Title: Toxoplasma gondii TGGT1_249780 – Cyclic phosphodiesterase-like protein [S7V0M9]

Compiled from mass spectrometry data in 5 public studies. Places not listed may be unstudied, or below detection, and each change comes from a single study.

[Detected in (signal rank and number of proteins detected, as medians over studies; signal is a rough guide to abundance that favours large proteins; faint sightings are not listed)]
cultured cells	rank 310 of 2600 (1 study)
tachyzoites	rank 400 of 4400 (3 studies, 320 to 1200)

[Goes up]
Toxoplasma gondii infection vs uninfected, in cultured human cells: quantified only in infected (n=6)